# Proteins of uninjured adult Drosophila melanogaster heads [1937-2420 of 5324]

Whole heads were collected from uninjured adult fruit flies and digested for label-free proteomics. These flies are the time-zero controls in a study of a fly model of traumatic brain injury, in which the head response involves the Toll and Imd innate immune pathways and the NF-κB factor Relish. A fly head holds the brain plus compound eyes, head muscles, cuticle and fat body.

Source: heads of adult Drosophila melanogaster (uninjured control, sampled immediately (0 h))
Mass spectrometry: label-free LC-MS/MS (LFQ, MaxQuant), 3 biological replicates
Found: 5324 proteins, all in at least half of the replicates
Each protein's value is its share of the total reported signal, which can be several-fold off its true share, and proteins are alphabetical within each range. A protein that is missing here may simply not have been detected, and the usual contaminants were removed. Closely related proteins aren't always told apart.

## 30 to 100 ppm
Phosphoserine phosphatase (aay); LD25952p (Acbp7); Acyl-CoA synthetase X3 (Acsx3); Acireductone dioxygenase (Adi1); Alanine--glyoxylate aminotransferase (Agxt); Alkaline phosphatase 4 (Alp4); Alphabet, isoform A (alph); Protein amalgam (Ama); FI21342p1 (anon-WO0118547.80); UBX domain-containing protein 4 (anon-WO0172774.24); RE58324p (anon-WO02059370.23); AP-1 complex subunit gamma (AP-1gamma).
Atypical protein kinase C (aPKC); ADP-ribosylation factor 6 (Arf6); Probable arginine--tRNA ligase, cytoplasmic (ArgRS); ADP-ribosylation factor-like protein 6-interacting protein 1 (Arl6IP1); Actin-related protein 2/3 complex subunit 4 (Arpc4); Actin-related protein 2/3 complex subunit 5 (Arpc5); OCIA domain-containing protein 1 (asrij); Autophagy-related 18a, isoform D (Atg18a); Autophagy-related protein 3 (Atg3); Autophagy-related 7, isoform A (Atg7); Antioxidant 1 copper chaperone, isoform A (Atox1); ATPase H(+)-transporting accessory protein 2 (ATP6AP2).
Axotactin (axo); Brahma-associated protein of 60 kDa (Bap60); Peptidylprolyl isomerase (BcDNA:GM09283); Glyoxylate reductase/hydroxypyruvate reductase (BcDNA:LD14730); CG6841, isoform A (BcDNA:LD43276); CG6000, isoform C (BcDNA:RE30346); RE44624p (BcDNA:RE44624); GEO12576p1 (BcDNA:RE63063); MIP21654p (BcDNA:RH42907); 2-oxoisovalerate dehydrogenase subunit beta, mitochondrial (Bckdhb); Boundary element associated factor (BEAF-32); IP01061p (BEST:GH12586).
Engulfment ABC transporter in the ovary, isoform B (BG:DS00797.5); Protein bicaudal D (BicD); Bifocal, isoform F (bif); Protein boule (bol); Protein bunched, class 2/F/G isoform (bun); Cadherin-87A (Cad87A); Calpain-B (CalpB); Vacuolar protein sorting-associated protein 33A (car); Nuclear cap-binding protein subunit 1 (Cbp80); Ccp84Ab (Ccp84Ab); Ccp84Ae (Ccp84Ae); Chitin deacetylase-like 4 (Cda4).
Hsp90 co-chaperone Cdc37 (Cdc37); Cyclin-dependent kinase 5 homolog (Cdk5); Ced-12 (Ced-12); Combgap, isoform J (cg); Uncharacterized protein (CG10352); Uncharacterized protein, isoform G (CG10359); PRA1 family protein (CG10373-RA); CHK kinase-like domain-containing protein (CG10634); 5'-deoxynucleotidase HDDC2 (CG11050); Probable methylthioribulose-1-phosphate dehydratase (CG11134); Carbonyl reductase, isoform A (CG11200); CRAL-TRIO domain-containing protein (CG11550).
SET and MYND domain containing, arthropod-specific, member 9, isoform A (CG12119); Proteasome assembly chaperone 2 (CG12321-RA); RH01643p (CG12997-RA); G-protein coupled receptors family 3 profile domain-containing protein (CG13556); Uncharacterized protein (CG13840); Uncharacterized protein, isoform A (CG14277-RA); Bomanin bicipital 2, isoform A (CG15067-RA); ATPase ASNA1 homolog (CG1598); IP08243p (CG17525); GH16843p (CG2159); Probable alpha-aspartyl dipeptidase (CG2200); CG2246, isoform N (CG2246-RB).
GH28833p (CG2640); Persulfide dioxygenase ETHE1, mitochondrial (CG30022;CG30023); NADP-retinol dehydrogenase (CG30491;CG30495); Uncharacterized protein, isoform A (CG31191); Uncharacterized protein, isoform A (CG31869); Uncharacterized protein, isoform G (CG32694-RB); FAD-dependent oxidoreductase domain-containing protein 1 (CG3270); Uncharacterized protein, isoform B (CG34126-RB); CG3597, isoform B (CG3597-RA); CG3842, isoform A (CG3842-RA); CG4239, isoform A (CG4239); Transporter (CG43066).
Ubiquitin thioesterase otubain-like (CG4968); Uncharacterized protein, isoform F (CG5741); Uncharacterized protein, isoform D (CG6043); Copper homeostasis protein cutC homolog (CG6136); Uncharacterized protein, isoform G (CG6327); LP08365p (CG6357); CG6406, isoform A (CG6406); CG6726, isoform A (CG6726); CG7300, isoform B (CG7300); WD repeat-containing protein 26 homolog (CG7611); Anion exchange protein (CG8177); MIP03690p (CG8397-RA).
Probable phosphorylase b kinase regulatory subunit beta (CG8475); Alanine--glyoxylate aminotransferase 2-like (CG8745); RE63961p (CG8793-RA); CG8929, isoform A (CG8929); SD04586p (CG9531); Carboxy terminus of Hsp70-interacting protein (CHIP); Charged multivesicular body protein 1, isoform A (Chmp1); Probable cytosolic iron-sulfur protein assembly protein Ciao1 (Ciao1); GM14561p (CNPYb); Oxygen-dependent coproporphyrinogen-III oxidase (Coprox); Ubiquinone biosynthesis monooxygenase COQ6, mitochondrial (Coq6); Protein couch potato (cpo).
Cuticular protein 30B (Cpr30B); Cuticular protein 66Cb (Cpr66Cb); Exportin-2 (Cse1); COP9 signalosome complex subunit 4 (CSN4); COP9 signalosome complex subunit 5 (CSN5); COP9 signalosome complex subunit 7 (CSN7); CTP synthase (Ctps); Cullin homolog 1 (Cul1); Cullin 2, isoform A (Cul2); Cullin 3, isoform F (Cul3); Cyclin Y, isoform A (CycY); Cytochrome P450 4e2 (Cyp4e2).
Cytochrome P450 6a8 (Cyp6a8); Cytochrome P450 6g1 (Cyp6g1); Brahma associated protein 111kD (dalao); DEAD-box helicase Dbp80 (Dbp80); Density-regulated protein homolog (DENR); Double hit, isoform C (Dhit); Dynein light chain Tctex-type (Dlc90F); GH10454p (Dmel\CG10562); LD44267p (Dmel\CG1105); GH24315p (Dmel\CG11309); GH08893p (Dmel\CG11790); Transcription factor BTF3 (Dmel\CG11835).
GH08896p (Dmel\CG12024); RE01652p (Dmel\CG12171); IP09473p (Dmel\CG14259); CG1461, isoform A (Dmel\CG1461); RE01453p (Dmel\CG15211); RE04130p (Dmel\CG15739); Purple acid phosphatase (Dmel\CG1637); CG1703, isoform A (Dmel\CG1703); FI13061p (Dmel\CG18259); IP11040p (Dmel\CG18547); CG1909, isoform A (Dmel\CG1909); CG2277, isoform A (Dmel\CG2277).
CG2862, isoform B (Dmel\CG2862); FI21445p1 (Dmel\CG30158); GEO08105p1 (Dmel\CG30197); GM01152p (Dmel\CG3040); GEO08323p1 (Dmel\CG31676); AT24407p (Dmel\CG31974); trypsin (Dmel\CG32523); CG3301, isoform A (Dmel\CG3301); Uncharacterized protein, isoform C (Dmel\CG43367); MTOR-associated protein MEAK7 (Dmel\CG5149); GH04238p (Dmel\CG5597); CG6123, isoform A (Dmel\CG6123).
Luciferin 4-monooxygenase (Dmel\CG6178); Reactive oxygen species modulator 1 (Dmel\CG6878); LD18835p (Dmel\CG7080); Protein FAM91A1 (Dmel\CG7600); CG7616, isoform A (Dmel\CG7616); CG7632, isoform A (Dmel\CG7632); CG7946, isoform A (Dmel\CG7946); Methanethiol oxidase (Dmel\CG7966); CG8003, isoform A (Dmel\CG8003); CG8066, isoform A (Dmel\CG8066); Phenoloxidase-activating factor 2 (Dmel\CG9372); Mitochondrial pyruvate carrier (Dmel\CG9399).
RE45066p (Dmel\CG9896); SH2/SH3 adapter protein dreadlocks (dock); RH45712p (dokb); Vacuolar protein sorting-associated protein 18 homolog (dor); Dorothy, isoform A (Dot); Venom dipeptidyl peptidase 4 (Dpp10); Dystrobrevin (Dyb); Ethanolamine kinase (eas); Echinoid, isoform C (ed); CG5254, isoform A (EG:BACR19J1.2); EG:BACR25B3.5 protein (EG:BACR25B3.5); Eukaryotic translation initiation factor eIF1 (eIF1).
Eukaryotic translation initiation factor 5 (eIF5); Elongin B (EloB); ER membrane protein complex subunit 8/9 homolog (EMC8-9); BRCA2-interacting transcriptional repressor EMSY (EMSY); Endosulfine, isoform A (endos); Exchange protein directly activated by cAMP ortholog, isoform E (Epac); Fat-body protein 1 (Fbp1); Probable beta-hexosaminidase fdl (fdl); Putative alpha-L-fucosidase (Fuca); Metabotropic GABA-B receptor subtype 2 (GABA-B-R2); Retrovirus-related Gag polyprotein from transposon HMS-Beagle (gag); Beta galactosidase, isoform B (Gal).
Galectin (galectin); Gamma-soluble NSF attachment protein (gammaSnap2); Guanine nucleotide-binding protein subunit gamma-e (Ggamma30A); Golgi complex-localized glycoprotein 1, isoform A (Glg1); Glucose transporter type 1 (Glut1); Golgi matrix protein 130 kD ortholog (GM130); Golgin-245 ortholog (Golgin245); CG6852, isoform A (Grx1); FI01423p (GstE3); Glutathione S transferase E6 (GstE6); GH16740p (GstT4); Beta-hexosaminidase (Hexo1).
Huntingtin interacting protein 1, isoform A (Hip1); 3-hydroxy-3-methylglutaryl coenzyme A synthase (Hmgs); Heavy metal tolerance factor 1 (Hmt-1); Major heat shock 70 kDa protein Aa (Hsp70Aa/Hsp70Ab); Icarus, isoform A (ics); GH11385p (Irc); IRSp53, isoform A (IRSp53); Jabba, isoform E (Jabba); Julius seizure, isoform D (jus); Lysine-specific demethylase 5 (Kdm5); Kynurenine formamidase (KFase); FAD-dependent oxidoreductase domain-containing protein 1 homolog (l(2)37Bb).
DnaJ homolog l(2)tid, mitochondrial (l(2)tid); Tyrosine-protein phosphatase Lar (Lar); La-related protein 1 (larp); Galactose-specific C-type lectin, isoform A (Lectin-galC1); Protein BCL9 homolog (lgs); Licorne (lic); Longitudinals lacking protein, isoforms F/I/K/T (lola); Mesencephalic astrocyte-derived neurotrophic factor homolog (Manf); LD02709p (Map60); MAP kinase-activated protein kinase 2 (MAPk-Ak2); Calcium uniporter protein, mitochondrial (MCU); Metabotropic glutamate receptor (mGluR).
[F-actin]-monooxygenase Mical (Mical); FI21480p1 (mIF2); Protein lin-54 homolog (mip120); MMS19 nucleotide excision repair protein (Mms19); Menin 1, isoform A (Mnn1); MOB kinase activator-like 4 (Mob4); Modifier of mdg4 (mod(mdg4)); Myopic (mop); Large ribosomal subunit protein uL3m (mRpL3); Large ribosomal subunit protein mL37 (mRpL37); GH05406p (mRpS30); Cytochrome c oxidase subunit 3 (mt:CoIII).
AT17867p (Mtl); Single-stranded DNA-binding protein, mitochondrial (mtSSB); GEO11417p1 (ND-AGGG); NADH dehydrogenase [ubiquinone] 1 alpha subcomplex subunit 3 (NdufA3); E3 ubiquitin-protein ligase Nedd-4 (Nedd4); HL01444p (NimB2); GH08677p (nmd); Glutamate [NMDA] receptor subunit 1 (Nmdar1); No long nerve cord, isoform F (nolo); Nucleolar protein 56 (Nop56); Nitric oxide synthase (Nos); GEO07678p1 (Npc2b).
tRNA (cytosine(34)-C(5))-methyltransferase (Nsun2); Nuclear pore complex protein Nup214 (Nup214); Nuclear pore complex protein Nup50 (Nup50); Nuclear pore glycoprotein p62 (Nup62); General odorant-binding protein 56a (Obp56a); Omega, isoform H (ome); Translational regulator orb2 (orb2); Oskyddad, isoform A (osy); P24-related-1, isoform A (p24-1); LD25575p (P58IPK); Peptidyl-alpha-hydroxyglycine alpha-amidating lyase 2 (Pal2); Protein-L-isoaspartate(D-aspartate) O-methyltransferase (Pcmt).
Programmed cell death protein 4 (Pdcd4); High affinity cAMP-specific and IBMX-insensitive 3',5'-cyclic phosphodiesterase 8 (Pde8); High affinity cGMP-specific 3',5'-cyclic phosphodiesterase 9A (Pde9); [Pyruvate dehydrogenase (acetyl-transferring)] kinase, mitochondrial (Pdk); FI22513p1 (Pdpr); Uncharacterized protein, isoform D (Pegarn); Peroxin-19 (Pex19); Serine/threonine-protein phosphatase Pgam5, mitochondrial (Pgam5); Polypeptide N-acetylgalactosaminyltransferase 2 (Pgant2); Piezo-type mechanosensitive ion channel component (Piezo); GPI mannosyltransferase 3 (PIG-B); CDP-diacylglycerol--inositol 3-phosphatidyltransferase (Pis).
Serine/threonine-protein kinase N (Pkn); EG:152A3.5 protein (Fbgn0003116 (pn); Coronin (pod1); GH11824p (POLDIP2); Serine/threonine protein phosphatase 2A regulatory subunit (PP2A-B-RK); Low molecular weight phosphotyrosine protein phosphatase 1 (primo-1); Prominin-like protein (promL); Protostome-specific GEF, isoform E (PsGEF); Pastrel, isoform E (pst); Small ribosomal subunit protein mS39 (Ptcd3); Tyrosine-protein phosphatase 99A (Ptp99A); Ubiquitin carboxyl-terminal hydrolase puf (puf).
Polychaetoid, isoform O (pyd); Alpha-mannosidase (Q29QV3); LD39986p (Rab10); LD02979p (RanBP3); Ran-binding protein M, isoform G (RanBPM); Retinoblastoma-binding protein 5 homolog (Rbbp5); Cytoplasmic phosphatidylinositol transfer protein 1 (rdgBbeta); GH07373p (rdo); Protein ref(2)P (ref(2)P); LD45860p (REG); RALBP1 associated Eps domain containing, isoform B (Reps); GH15984p (RhoGAP1A).
Rho GTPase-activating protein 68F (RhoGAP68F); Rho GTPase-activating protein 39 (RhoGAP93B); Large ribosomal subunit protein uL29 (RpL35); Recombination repair protein 1 (Rrp1); Xanthine dehydrogenase (ry); Cytosol aminopeptidase (S-Lap2); Probable N-acetyltransferase san (san); GH23019p (santa-maria); SET domain binding factor, isoform B (Sbf); LD32469p (SC35); AT19154p (Scox); Venom allergen-1 (scpr-B).
Exocyst complex component 5 (Sec10); Sec24AB ortholog, isoform C (Sec24AB); Exocyst complex component 1 (Sec3); RE14391p (Sec63); Methionine-R-sulfoxide reductase B1 (SelR); Selenoprotein F (Sep15); Splicing factor 3A subunit 1 (Sf3a1); CG3605, isoform A (Sf3b2); Potassium voltage-gated channel protein Shaker (Sh); Protein alan shepard (shep); NAD-dependent protein deacetylase Sirt2 (Sirt2); Protein sly1 homolog (Slh).
Small nuclear ribonucleoprotein Sm D3 (SmD3); LD22662p (SNF4Agamma); LD36273p (sni); U1 small nuclear ribonucleoprotein 70 kDa (snRNP-U1-70K); LD13361p (Snx27); Sorbitol dehydrogenase (Sord2); Protein son of sevenless (Sos); Serine protease inhibitor 77Ba (Spn77Ba); Transcription elongation factor SPT5 (Spt5); Protein sarah (sra); Signal recognition particle receptor subunit alpha homolog (SrpRalpha); Serine/arginine repetitive matrix protein 1 (Srrm1).
Jak pathway signal transduction adaptor molecule (Stam); LIM domain-containing protein (stck); CAAX prenyl protease (ste24a); Su(P) protein (Su(P)); Zinc finger protein swm (swm); GH15759p (sxe2); FI18813p1 (Syt4); Transport and Golgi organization protein 11 (Tango11); Tyramine beta-hydroxylase (Tbh); Transcription elongation factor S-II (TfIIS); Transmembrane 9 superfamily member (TM9SF4); Transportin-1 (Tnpo).
Trehalose transporter 1 (Tret1); Translocation protein 1, isoform D (Trp1); Tetraspanin (Tsp42Ea); Tetraspanin (Tsp66E); Signal peptidase complex catalytic subunit SEC11 (twr); Splicing factor U2af 38 kDa subunit (U2af38); Ubiquitin-like modifier-activating enzyme 5 (Uba5); Uracil-DNA degrading factor, isoform B (Ude); Ubiquitin-fold modifier 1 (Ufm1); Ubiquitin carboxyl-terminal hydrolase 30 homolog (Usp30); Ubiquitin carboxyl-terminal hydrolase 47 (Usp47); Vacuolar protein sorting-associated protein 26 (Vps26).
RE12101p (WASp); WD repeat-containing protein 37 (Wdr37); IP04187p (witty); GH03113p (wrapper); Putative inactive tyrosine-protein kinase Wsck (Wsck); Serine/arginine-rich splicing factor x16 (x16); Dopaminechrome tautomerase (yellow-h); Ubiquitin thioesterase Otu1 (Yod1); Vitellogenin-2 (Yp2); Proton-coupled zinc antiporter SLC30A9, mitochondrial (ZnT49B).

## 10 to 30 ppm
Eukaryotic translation initiation factor 4E transporter (4E-T); Arylalkylamine N-acetyltransferase-like 2 (AANATL2); AaRS-interacting multifunctional protein 1 (AIMP1); COP9 signalosome complex subunit 2 (alien); Tubulin alpha-2 chain (alphaTub85E); Antdh (antdh); ATP synthase subunit a (atp6); Aldose 1-epimerase (BcDNA:GH08902); Beaten path VII (beat-VII); Anoctamin (BG:DS04929.1); Brother of rumpel (bumpel); NF-kappa-B inhibitor cactus (cact); Cadherin 74A, isoform A (Cad74A); Superoxide dismutase (Ccs); Cell division cycle 5, isoform A (Cdc5); asparaginase (CG-6428); FAM172 family protein homolog CG10038 (CG10038).
Fatty acyl-CoA reductase (CG1441); IP13429p (CG17078); CG1882, isoform A (CG1882); Phospholipid-transporting ATPase (CG31729); Uncharacterized protein, isoform A (CG32195-RA); Neural cell adhesion molecule 2 (CG33543-RC); Uncharacterized protein CG45078 (CG45078); Isoleucyl-tRNA synthetase, mitochondrial (CG5414-RA); Phosphatidylserine decarboxylase proenzyme, mitochondrial (CG5991-RB); WD repeat domain 62, isoform C (CG7337-RB); Uncharacterized protein, isoform D (CG7687); CG7903, isoform B (CG7903-RA); Zinc finger CCCH domain-containing protein 15 homolog (CG8635); Inosine triphosphate pyrophosphatase (CG8891); Molybdenum cofactor synthesis protein cinnamon (cin); UPAR/Ly6 domain-containing protein crim (crim); ATP-dependent RNA helicase DHX15 homolog (Dhx15).
Disco-interacting protein 2 (DIP2); GH04973p (Dmel\CG10194); Solute carrier family 12 member 9 (Dmel\CG10413); FXNA-like protease (Dmel\CG11961); GEO02312p1 (Dmel\CG13841); CG1486, isoform A (Dmel\CG1486); Phosphatidylinositol-specific phospholipase C X domain containing, isoform A (Dmel\CG14945); CG1578, isoform A (Dmel\CG1578); Chitin-binding type-2 domain-containing protein (Dmel\CG32036); Ubiquitin-protein ligase E3C (Dmel\CG3356); Uncharacterized protein, isoform B (Dm_X:77844); FACT complex subunit spt16 (dre4); Dual specificity mitogen-activated protein kinase kinase dSOR1 (Dsor1); Transmembrane emp24 domain-containing protein eca (eca); Eukaryotic initiation factor 1A, isoform A (eIF-1A); Translation initiation factor eIF2B subunit epsilon (eIF2Bepsilon); Adrenodoxin-like protein 2, mitochondrial (Fdx2).
Palmitoyltransferase (GABPI); non-specific serine/threonine protein kinase (GckIII); Serine/threonine-protein kinase Genghis Khan (gek); Gk; Glutathione S transferase D9, isoform A (GstD9); Protein hook (hook); Leishmanolysin-like peptidase (Invadolysin); GH11459p (Irk2); Sex-regulated protein janus-A (janA); Klingon (klg); Protein Loquacious (loqs); Elongation factor Tu, mitochondrial (mEFTu2); MEP-1, isoform A (MEP-1); Large ribosomal subunit protein mL39 (mRpL39); Mitochondrial ribosomal protein S23 (mRpS23); Small ribosomal subunit protein mS29 (mRpS29); Acylglycerol kinase, mitochondrial (Mulk).
Acetylcholine receptor subunit beta-like 1 (nAChRbeta1); Neprilysin-1 (Nep1); Peptidyl-prolyl cis-trans isomerase, rhodopsin-specific isozyme (ninaA); Nitrilase and fragile histidine triad fusion protein NitFhit (NitFhit); LD06749p (Nopp140); Nuclear pore complex protein Nup107 (Nup107); Nuclear pore complex protein Nup133 (Nup133); Nuclear pore complex protein Nup93-1 (Nup93-1); EG:86E4.5 protein (Ocrl); Trithorax group protein osa (osa); ubiquitinyl hydrolase 1 (Otud6); Patronin, isoform J (Patronin); GM14286p (Pdp); Pre-mRNA-processing factor 39 (Prp39); 1-Cys peroxiredoxin (Prx6a); Glutaminyl-peptide cyclotransferase (QC); Rhythmically expressed gene 2 protein (Reg-2).
BcDNA.GH11973 (rgn); Rh50, isoform B (Rh50); AT13091p (rngo); RNA-binding protein 4F (Rnp4F); Large ribosomal subunit protein eL36 (RpL36); Large ribosomal subunit protein eL38 (RpL38); 40S ribosomal protein S30 (RpS30); Non-specific serine/threonine protein kinase (S6kII); GH01093p (sals); Thioredoxin reductase-like selenoprotein T homolog CG3887 (SelT); UDP-glucose 6-dehydrogenase (sgl); DnaJ homolog shv (shv); GEO13361p1 (SLIRP1); Slowpoke-binding protein (Slob); SNF-related serine/threonine-protein kinase (Snrk); Sorting nexin-3 (Snx3); SP1173 (SP1173).
Sepiapterin reductase (Sptr); SR protein kinase 1 (SRPK); FACT complex subunit Ssrp1 (Ssrp); Stromal interaction molecule homolog (Stim); AT20596p (Strip); Tubulin-specific chaperone D (Tbcd); Transcription activator GAGA (Trl); Protein tweety (tty); Tweedlebeta (Twdlbeta); Tyrosine--tRNA ligase, mitochondrial (TyrRS-m); V-type proton ATPase subunit (VhaM9.7-a); Vacuolar protein sorting-associated protein 45 (Vps45).